UQCC1 (Ubiquinol-cytochrome c reductase complex assembly factor 1), Macaca fascicularis

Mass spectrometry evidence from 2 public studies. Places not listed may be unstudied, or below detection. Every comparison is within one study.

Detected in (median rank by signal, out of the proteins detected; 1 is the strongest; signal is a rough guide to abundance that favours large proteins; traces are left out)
  cerebral cortex  #2100 of 5300 (1 study)
  spinal cord  #3100 of 5200 (1 study)

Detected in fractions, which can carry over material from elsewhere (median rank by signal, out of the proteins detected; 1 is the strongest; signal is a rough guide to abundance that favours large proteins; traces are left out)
  cerebral cortex, synaptosomes  #1900 of 7900 (1 study)